## PE 16:1_18:1

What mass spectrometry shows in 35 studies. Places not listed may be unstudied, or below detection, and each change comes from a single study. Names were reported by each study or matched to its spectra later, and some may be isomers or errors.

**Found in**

- MIA PaCa-2 cells (Homo sapiens): 3 studies
- MDA-MB-231 cells (Homo sapiens): 2 studies
- PANC-1 cells (Homo sapiens): 2 studies
- Hep3B cells (Homo sapiens): 2 studies
- brain (Mus musculus): 2 studies
- ear skin (Mus musculus): 2 studies
- basal ganglia (Mus musculus): 2 studies
- cerebellum (Mus musculus): 2 studies
- cerebral cortex (Mus musculus): 2 studies
- hippocampus (Mus musculus): 2 studies
- hypothalamus (Mus musculus): 2 studies
- medulla (Mus musculus): 2 studies
- midbrain (Mus musculus): 2 studies
- olfactory bulb (Mus musculus): 2 studies
- pons (Mus musculus): 2 studies
- thalamus (Mus musculus): 2 studies
- liver (Mus musculus): 2 studies
- right ventricle (Ovis aries): 2 studies
- Abram cells (Canis lupus familiaris): 1 study
- Angus cells (Canis lupus familiaris): 1 study
- Bliley cells (Canis lupus familiaris): 1 study
- C2 cells (Canis lupus familiaris): 1 study
- CML10C2 cells (Canis lupus familiaris): 1 study
- CML6M cells (Canis lupus familiaris): 1 study
- CMT12 cells (Canis lupus familiaris): 1 study
- CMT27 cells (Canis lupus familiaris): 1 study
- CTAC cells (Canis lupus familiaris): 1 study
- Cindy-HSA cells (Canis lupus familiaris): 1 study
- D17 cells (Canis lupus familiaris): 1 study
- DH82 cells (Canis lupus familiaris): 1 study
- Den-HSA cells (Canis lupus familiaris): 1 study
- Gracie cells (Canis lupus familiaris): 1 study
- HMPOS cells (Canis lupus familiaris): 1 study
- Jones cells (Canis lupus familiaris): 1 study
- Kinsey cells (Canis lupus familiaris): 1 study
- McKinley cells (Canis lupus familiaris): 1 study
- Moresco cells (Canis lupus familiaris): 1 study
- Nike cells (Canis lupus familiaris): 1 study
- OS24 cells (Canis lupus familiaris): 1 study
- OSA8 cells (Canis lupus familiaris): 1 study
- PARKS cells (Canis lupus familiaris): 1 study
- SB cells (Canis lupus familiaris): 1 study
- STSA-1 cells (Canis lupus familiaris): 1 study
- Tyler1 cells (Canis lupus familiaris): 1 study
- Tyler2 cells (Canis lupus familiaris): 1 study
- Yamane cells (Canis lupus familiaris): 1 study
- skeletal muscle (Danio rerio): 1 study
- head (Drosophila melanogaster): 1 study
- whole body (Haemonchus contortus): 1 study
- HEK293 cells (Homo sapiens): 1 study
- tongue (Homo sapiens): 1 study
- subcutaneous adipose tissue (Homo sapiens): 1 study
- visceral adipose tissue (Homo sapiens): 1 study
- bone (Homo sapiens): 1 study
- A375 cells (Homo sapiens): 1 study
- A549 cells (Homo sapiens): 1 study
- A549 cells (Homo sapiens with Rickettsia parkeri): 1 study
- HCT116 spheroids (Homo sapiens): 1 study
- HT-29 spheroids (Homo sapiens): 1 study
- U2OS cells (Homo sapiens): 1 study
- subcutaneous adipocytes (Homo sapiens): 1 study
- RCC4 cells (Homo sapiens): 1 study
- adipocyte spheroids (Homo sapiens): 1 study
- glioblastoma stem cells (Homo sapiens): 1 study
- C2C12 cells (Mus musculus): 1 study
- eye (Mus musculus): 1 study
- retina (Mus musculus): 1 study
- KPC cells (Mus musculus): 1 study
- tumor allograft (Mus musculus): 1 study
- CD8+ T cells (Mus musculus): 1 study
- optic chiasm (Xenopus laevis): 1 study
- optic tectum (Xenopus laevis): 1 study

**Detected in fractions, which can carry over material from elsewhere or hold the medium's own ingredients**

- SK-MEL-28 cells, extracellular vesicles (Homo sapiens): 1 study

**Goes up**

- lauric acid-rich diet vs normal chow, both with vehicle, in plasma of female mice with experimental autoimmune encephalomyelitis: 5.4-fold (n=9)
- skeletonised bone after 219-872 days outdoors vs fresh bone before placement, in anterior midshaft tibial cortical bone of human female body donors: 23-fold (n=4)
- Fads2 knockout vs wild type, in brain of 8-10 week old male C57BL/6J mice: 1.8-fold (n=3)
- phosphoethanolamine (1 day) vs control medium, in activated OT-I CD8+ T cells from mice expanded in culture: 5.5-fold (n=5)
- phosphoethanolamine (3 days) vs control medium, in activated OT-I CD8+ T cells from mice expanded in culture: 5-fold (n=5)
- phosphoethanolamine (5 days) vs control medium, in activated OT-I CD8+ T cells from mice expanded in culture: 6-fold (n=5)
- ethanol binge (5 g/kg, 9 h) vs saline, fat-1 mice on a high-fat diet, in liver of female fat-1 transgenic mice fed a high-fat diet: 2-fold (n=7)
- gemcitabine-resistant vs control, in human Panc1 pancreatic ductal adenocarcinoma cells: 2-fold (n=3)

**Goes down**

- ranolazine vs no ranolazine, in vemurafenib-resistant cells, in human A375 melanoma cells: 1.5-fold (n=4)
- Spade vs wild type at 8 weeks, in ear skin of mice at 8 weeks of age: 1.6-fold (n=4)
- Spade vs wild type at 10 weeks, in ear skin of mice at 10 weeks of age: 1.8-fold (n=3)
- CMPD1 (25 µM, 14 days) persister cells vs untreated parent cells, in human RKI1 patient-derived glioblastoma stem cells: 2.1-fold (n=3)
- oleic acid (24 h) vs basal medium, in wild-type PNPLA3 cells, in human Hep3B cells expressing wild-type PNPLA3: 1.7-fold (n=12)
- gemcitabine-resistant vs control, in human MiaPaCa2 pancreatic cancer cells: 1.6-fold (n=3)
- obese vs lean, subcutaneous depot, in subcutaneous white adipose tissue pools from humans: 1.9-fold (n=3)
- dimerizer (8 h) vs untreated, in human U2OS osteosarcoma cells expressing Dmr-PERK: 1.6-fold (n=3)
- dimerizer (24 h) vs untreated, in human U2OS osteosarcoma cells expressing Dmr-PERK: 2.2-fold (n=3)

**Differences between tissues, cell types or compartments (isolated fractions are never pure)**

- visceral vs subcutaneous adipose tissue, obese, in Homo sapiens: 2.5-fold higher (n=6)